## Proteins in tissue of Orbicella faveolata colonies highly resistant to stony coral tissue loss disease [1-196 of 2352]

Tissue was sampled and flash-frozen from mountainous star coral (Orbicella faveolata) colonies on Florida reefs. Long-term monitoring had classed these colonies as highly resistant to stony coral tissue loss disease, a rapidly spreading coral disease that strips living tissue from the skeleton. Peptides were matched against a database of protein sequences from stony corals, which did not include the algal symbionts.

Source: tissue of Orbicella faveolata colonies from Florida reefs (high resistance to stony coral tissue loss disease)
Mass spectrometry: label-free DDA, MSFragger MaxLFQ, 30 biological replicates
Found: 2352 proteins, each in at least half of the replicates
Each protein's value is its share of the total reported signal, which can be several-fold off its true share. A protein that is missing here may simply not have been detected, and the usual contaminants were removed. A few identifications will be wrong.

| rank | gene or accession | protein name | abundance (%) |
| --- | --- | --- | --- |
| 1 | XP_020600429.1 | actin, cytoplasmic | 7.4 |
| 2 | PFX24510.1 | Histone | 5.5 |
| 3 | PFX23228.1 | Histone | 3.8 |
| 4 | XP_020627971.1 | actin, cytoplasmic-like | 2.7 |
| 5 | XP_015767172.1 | histone H2B-like | 1.4 |
| 6 | AAC47388.1 |  | 1.4 |
| 7 | XP_020603059.1 | histone H2B, gonadal-like | 1.3 |
| 8 | XP_020630999.1 | ZP domain-containing protein-like | 1.2 |
| 9 | XP_020621626.1 | profilin isoform X2 | 1.1 |
| 10 | XP_020624473.1 | failed axon connections homolog | 1 |
| 11 | XP_029180124.1 | tubulin alpha-1A chain-like | 0.83 |
| 12 | XP_020611307.1 | myosin heavy chain, striated muscle-like | 0.73 |
| 13 | XP_020609442.1 | uncharacterized protein LOC110048026 | 0.71 |
| 14 | XP_020614068.1 | soma ferritin-like isoform X2 | 0.65 |
| 15 | XP_020630178.1 | peroxiredoxin-5, mitochondrial-like | 0.59 |
| 16 | XP_020611344.1 | uncharacterized protein LOC110049851 | 0.54 |
| 17 | XP_020628532.1 | elongation factor 1-alpha | 0.52 |
| 18 | XP_020630215.1 | von Willebrand factor-like | 0.51 |
| 19 | PFX32245.1 | Tubulin | 0.51 |
| 20 | XP_020630103.1 | glutathione S-transferase-like isoform X1 | 0.47 |
| 21 | XP_020626093.1 | protein disulfide-isomerase 2-like | 0.45 |
| 22 | XP_020627206.1 | calreticulin-like | 0.44 |
| 23 | XP_020609882.1 | 14-3-3 protein 2-like isoform X1 | 0.43 |
| 24 | XP_020628634.1 | melanotransferrin-like isoform X1 | 0.43 |
| 25 | XP_020618942.1 | ras-related protein Rab-1A | 0.42 |
| 26 | XP_020605274.1 | peptidyl-prolyl cis-trans isomerase-like | 0.4 |
| 27 | XP_020620190.1 | uncharacterized protein LOC110057921 | 0.39 |
| 28 | XP_020610553.1 | uncharacterized protein LOC110049118 | 0.39 |
| 29 | XP_020616347.1 | uncharacterized protein LOC110054306 | 0.37 |
| 30 | XP_020605062.1 | gelsolin-like protein 1 | 0.35 |
| 31 | XP_020611088.1 | histone H1-delta-like | 0.34 |
| 32 | XP_020620403.1 | glyceraldehyde-3-phosphate dehydrogenase-like | 0.33 |
| 33 | XP_020600692.1 | phosphatidylserine decarboxylase proenzyme 2-like | 0.32 |
| 34 | XP_020615250.1 | uncharacterized transmembrane protein DDB_G0289901-like | 0.31 |
| 35 | XP_020608860.1 | interstitial collagenase-like | 0.3 |
| 36 | XP_020610325.1 | uncharacterized protein LOC110048909 | 0.3 |
| 37 | XP_020630207.1 | peroxiredoxin-6-like | 0.29 |
| 38 | XP_020629364.1 | voltage-dependent anion-selective channel protein 2-like | 0.29 |
| 39 | XP_020630434.1 | alpha-enolase-like | 0.28 |
| 40 | XP_015747477.1 | histone H3-like | 0.28 |
| 41 | XP_020607392.1 | cofilin-like | 0.28 |
| 42 | XP_020605590.1 | transgelin-like | 0.27 |
| 43 | XP_020630099.1 | hematopoietic prostaglandin D synthase-like | 0.27 |
| 44 | XP_020621203.1 | melanotransferrin-like | 0.27 |
| 45 | XP_020628961.1 | putative gastrointestinal growth factor xP4 isoform X1 | 0.27 |
| 46 | PFX22595.1 | Actin, | 0.26 |
| 47 | XP_020618369.1 | heat shock protein HSP 90-beta-like | 0.26 |
| 48 | XP_020611767.1 | centrosome-associated protein CEP250-like | 0.25 |
| 49 | XP_020605589.1 | myophilin-like | 0.23 |
| 50 | XP_020630847.1 | mechanosensory protein 2-like | 0.23 |
| 51 | XP_020631106.1 | microsomal glutathione S-transferase 1-like | 0.23 |
| 52 | XP_020609462.1 | L-amino-acid oxidase-like isoform X1 | 0.23 |
| 53 | XP_020622855.1 | radixin-like | 0.23 |
| 54 | XP_020626410.1 | glyceraldehyde-3-phosphate dehydrogenase, cytosolic-like | 0.23 |
| 55 | XP_020607175.1 | uncharacterized protein LOC110045893 isoform X1 | 0.22 |
| 56 | XP_020601077.1 | 78 kDa glucose-regulated protein-like | 0.22 |
| 57 | XP_020622710.1 | lethal(2) giant larvae protein homolog 2-like isoform X2 | 0.21 |
| 58 | XP_020604257.1 | mammalian ependymin-related protein 1-like | 0.21 |
| 59 | XP_020619005.1 | uncharacterized protein LOC110056801 | 0.21 |
| 60 | XP_020621883.1 | transketolase-like | 0.21 |
| 61 | XP_029190445.1 | ATP synthase subunit beta, mitochondrial | 0.21 |
| 62 | XP_020607209.1 | von Willebrand factor-like | 0.21 |
| 63 | XP_020609788.1 | uncharacterized protein LOC110048345 isoform X2 | 0.21 |
| 64 | XP_020606732.1 | endoplasmin-like isoform X1 | 0.2 |
| 65 | XP_020613074.1 | uncharacterized protein LOC110051379 | 0.2 |
| 66 | XP_020610184.1 | phosphoenolpyruvate carboxykinase | 0.19 |
| 67 | XP_020600978.1 | peroxiredoxin-1-like isoform X1 | 0.19 |
| 68 | XP_020605065.1 | gelsolin-like protein 2 | 0.19 |
| 69 | PFX24604.1 | putative | 0.19 |
| 70 | XP_020605066.1 | gelsolin-like protein 1 | 0.19 |
| 71 | XP_020608282.1 | chymotrypsinogen A-like | 0.18 |
| 72 | XP_020609025.1 | glyoxalase 3-like | 0.18 |
| 73 | XP_020613197.1 | uncharacterized protein LOC110051511 | 0.18 |
| 74 | XP_020614358.1 | calpain-9-like | 0.18 |
| 75 | XP_020624696.1 | uncharacterized protein LOC110062177 | 0.17 |
| 76 | XP_020615713.1 | ADP,ATP carrier protein 3, mitochondrial-like | 0.17 |
| 77 | XP_020631061.1 | uncharacterized protein LOC110068039 isoform X1 | 0.17 |
| 78 | XP_020607456.1 | calcyphosin-like protein | 0.17 |
| 79 | ABB17955.1 | cyan | 0.17 |
| 80 | XP_020632010.1 | uncharacterized protein LOC110068930 | 0.17 |
| 81 | XP_020625874.1 | ATP synthase subunit alpha, mitochondrial-like | 0.17 |
| 82 | XP_020605019.1 | uncharacterized protein LOC110043862 | 0.17 |
| 83 | XP_020610554.1 | uncharacterized protein LOC110049119 | 0.17 |
| 84 | XP_020611854.1 | thiosulfate sulfurtransferase-like | 0.17 |
| 85 | XP_020621197.1 | uncharacterized protein LOC110058874 | 0.17 |
| 86 | AAK71332.1 | green | 0.16 |
| 87 | XP_020623666.1 | uncharacterized protein LOC110061165 | 0.16 |
| 88 | XP_020623740.1 | putative aminopeptidase W07G4.4 | 0.16 |
| 89 | XP_020618666.1 | uncharacterized protein LOC110056510 | 0.16 |
| 90 | XP_020628478.1 | core histone macro-H2A.1-like isoform X1 | 0.16 |
| 91 | XP_020620049.1 | protein disulfide-isomerase A3-like | 0.16 |
| 92 | XP_020628672.1 | cytochrome c oxidase subunit 4 isoform 2, mitochondrial-like | 0.16 |
| 93 | XP_020605127.1 | uncharacterized protein LOC110043963 isoform X1 | 0.15 |
| 94 | XP_020604940.1 | vitellogenin-2-like | 0.15 |
| 95 | XP_020612534.1 | phosphatidylserine decarboxylase proenzyme 2-like | 0.15 |
| 96 | XP_020624375.1 | trichohyalin-like isoform X1 | 0.15 |
| 97 | XP_020625090.1 | ADP-ribosylation factor 1-like 2 | 0.15 |
| 98 | XP_020632349.1 | glycine-rich RNA-binding protein 1-like | 0.15 |
| 99 | XP_020622307.1 | ectonucleoside triphosphate diphosphohydrolase 1-like | 0.15 |
| 100 | XP_015753791.1 | actin, cytoplasmic | 0.15 |
| 101 | PFX20843.1 | Histone | 0.15 |
| 102 | XP_020611664.1 | 14-3-3 protein zeta-like | 0.15 |
| 103 | XP_020630205.1 | peroxiredoxin-6-like | 0.15 |
| 104 | XP_020602177.1 | plastin-3-like | 0.14 |
| 105 | XP_020621196.1 | myosin-10-like | 0.14 |
| 106 | XP_020612906.1 | uncharacterized protein LOC110051229 | 0.14 |
| 107 | XP_020600803.1 | heat shock cognate 71 kDa protein-like | 0.14 |
| 108 | XP_020604306.1 | calmodulin-like | 0.14 |
| 109 | XP_020621878.1 | filamin-A-like isoform X1 | 0.13 |
| 110 | XP_020616328.1 | clathrin heavy chain 1-like | 0.13 |
| 111 | XP_020623526.1 | tubulin alpha-1D chain-like | 0.13 |
| 112 | XP_029201584.1 |  | 0.13 |
| 113 | XP_020624755.1 | uncharacterized protein LOC110062220 | 0.13 |
| 114 | XP_020604044.1 | calumenin-like | 0.13 |
| 115 | XP_020620032.1 | actin-related protein 2/3 complex subunit 5-like | 0.13 |
| 116 | XP_020602028.1 | ZP domain-containing protein-like | 0.13 |
| 117 | XP_020628074.1 | protein disulfide isomerase-like 2-2 | 0.13 |
| 118 | XP_020609917.1 | nucleoredoxin-like | 0.13 |
| 119 | XP_020616450.1 | EGF and laminin | 0.13 |
| 120 | XP_020607943.1 | fascin-like | 0.13 |
| 121 | XP_020625919.1 | peptidyl-prolyl cis-trans isomerase B-like | 0.13 |
| 122 | XP_020617878.1 | protein disulfide-isomerase A6-like | 0.13 |
| 123 | XP_020603878.1 | uncharacterized protein LOC110042837 | 0.12 |
| 124 | PFX25116.1 | Filamin-A | 0.12 |
| 125 | XP_020629026.1 | unconventional myosin-Ic-like | 0.12 |
| 126 | XP_020622398.1 | actin-related protein 2/3 complex subunit 3-like | 0.12 |
| 127 | XP_020626028.1 | phosphate carrier protein, mitochondrial-like | 0.12 |
| 128 | XP_020614762.1 | prostatic acid phosphatase-like | 0.12 |
| 129 | XP_020612008.1 | protein NDRG1-like | 0.12 |
| 130 | XP_020621015.1 | sorcin-like isoform X2 | 0.12 |
| 131 | PFX19633.1 | Phosphoenolpyruvate | 0.12 |
| 132 | XP_020622494.1 | alpha-actinin-like | 0.12 |
| 133 | XP_020607668.1 | guanine nucleotide-binding protein | 0.12 |
| 134 | XP_020617448.1 | adenylyl cyclase-associated protein 2-like | 0.12 |
| 135 | XP_020611222.1 | creatine kinase, flagellar-like isoform X1 | 0.12 |
| 136 | XP_020600542.1 | ras-related protein rab7 | 0.12 |
| 137 | XP_020626502.1 | ras-related C3 botulinum toxin substrate 1-like | 0.12 |
| 138 | XP_020600647.1 | uncharacterized protein LOC110039838 | 0.11 |
| 139 | XP_022785402.1 | calmodulin-like | 0.11 |
| 140 | XP_020626162.1 |  | 0.11 |
| 141 | XP_020602001.1 | sodium/potassium-transporting ATPase subunit alpha-3-like isoform X3 | 0.11 |
| 142 | XP_020605667.1 | uncharacterized protein LOC110044459 isoform X1 | 0.11 |
| 143 | XP_020619087.1 | malate dehydrogenase, cytoplasmic-like | 0.11 |
| 144 | XP_020609612.1 | isocitrate dehydrogenase | 0.11 |
| 145 | XP_020623706.1 | alpha-adducin-like | 0.11 |
| 146 | XP_020602438.1 | neural cell adhesion molecule 1-like isoform X5 | 0.11 |
| 147 | XP_020627254.1 | uncharacterized protein LOC110064533 | 0.11 |
| 148 | XP_029191936.1 | fructose-bisphosphate aldolase C-like | 0.11 |
| 149 | XP_020619703.1 | actin-related protein 2/3 complex subunit 4 | 0.11 |
| 150 | XP_020626459.1 | spectrin alpha chain, non-erythrocytic 1-like | 0.11 |
| 151 | XP_020602932.1 | spectrin beta chain, non-erythrocytic 1-like | 0.11 |
| 152 | XP_020612818.1 | collagen alpha-1(XII) chain-like isoform X1 | 0.11 |
| 153 | XP_020632348.1 | glycine-rich RNA-binding protein 1-like | 0.11 |
| 154 | XP_020622629.1 | actin-related protein 2/3 complex subunit 1A-like | 0.11 |
| 155 | XP_020631218.1 | cathepsin L1-like | 0.1 |
| 156 | XP_020627507.1 | carbonic anhydrase 2-like | 0.1 |
| 157 | XP_020611585.1 | extended synaptotagmin-2-A-like isoform X1 | 0.1 |
| 158 | XP_020630649.1 | neurocalcin homolog | 0.1 |
| 159 | XP_020630503.1 | EF-hand domain-containing protein D2-like | 0.1 |
| 160 | XP_020612721.1 | myosin regulatory light chain 12A-like | 0.1 |
| 161 | XP_020605530.1 | 40S ribosomal protein S2 | 0.1 |
| 162 | XP_020608616.1 | uncharacterized protein LOC110047205 | 0.098 |
| 163 | XP_020613573.1 | carbonic anhydrase 2-like | 0.097 |
| 164 | XP_020602780.1 | 60S ribosomal protein L23a-like | 0.097 |
| 165 | XP_020631682.1 |  | 0.097 |
| 166 | XP_020619983.1 | glycogen phosphorylase, muscle form-like | 0.097 |
| 167 | XP_020621804.1 | uncharacterized protein LOC110059453 | 0.096 |
| 168 | XP_020611350.1 | laccase-4-like | 0.095 |
| 169 | XP_020610915.1 | tubulin polymerization-promoting protein family member 2-like | 0.095 |
| 170 | XP_020621917.1 | 6-phosphogluconate dehydrogenase, decarboxylating-like | 0.094 |
| 171 | XP_020628913.1 | translation elongation factor 2-like | 0.093 |
| 172 | XP_020621538.1 | uncharacterized protein LOC110059181 | 0.093 |
| 173 | XP_020622493.1 | coronin-6-like | 0.092 |
| 174 | XP_020619489.1 | glutamyl aminopeptidase-like isoform X1 | 0.092 |
| 175 | XP_020629796.1 | 40S ribosomal protein S3 | 0.091 |
| 176 | XP_020602569.1 | extended synaptotagmin-2-A-like | 0.09 |
| 177 | XP_020631633.1 | 14-3-3-like protein | 0.09 |
| 178 | XP_020631006.1 | 60S acidic ribosomal protein P1-like | 0.089 |
| 179 | XP_020615495.1 | ras-related protein Rab-11A | 0.089 |
| 180 | XP_020631005.1 | 60S ribosomal protein L30-like | 0.089 |
| 181 | XP_020605335.1 | uncharacterized protein LOC110044150 | 0.088 |
| 182 | XP_020613071.1 | uncharacterized protein LOC110051375 | 0.087 |
| 183 | XP_020614036.1 | transmembrane protease serine 9-like | 0.087 |
| 184 | XP_020631082.1 | 60S ribosomal protein L11-like isoform X1 | 0.087 |
| 185 | XP_020620257.1 | phosphoglycerate kinase 1-like | 0.087 |
| 186 | XP_020605588.1 | myophilin-like | 0.086 |
| 187 | XP_020619216.1 | alpha-L-fucosidase-like | 0.086 |
| 188 | XP_020604585.1 | multifunctional protein ADE2-like | 0.086 |
| 189 | XP_020609865.1 | 14-3-3-like protein 2 | 0.085 |
| 190 | PFX28752.1 |  | 0.085 |
| 191 | C1KIY9 | Small cysteine-rich protein 1 | 0.085 |
| 192 | RMX56854.1 | hypothetical | 0.084 |
| 193 | XP_020620832.1 | tauropine dehydrogenase-like isoform X1 | 0.084 |
| 194 | XP_020609557.1 | adenosylhomocysteinase B-like | 0.084 |
| 195 | XP_020605104.1 | uncharacterized protein LOC110043939 | 0.084 |
| 196 | XP_020611343.1 | arachidonate 5-lipoxygenase-like | 0.084 |

Cytoplasmic actin leads the list, followed by several histones; other cytoskeletal proteins such as profilin, tubulin, gelsolin and cofilin also appear. Antioxidant and detoxifying enzymes such as peroxiredoxins, glutathione S-transferases and ferritin also rank high. Values are each protein's share of total protein intensity, not absolute amounts. Protein names come from homologous sequences in other coral species, so many entries carry '-like' or 'uncharacterized' labels, and proteins of the symbiotic algae would not be identified.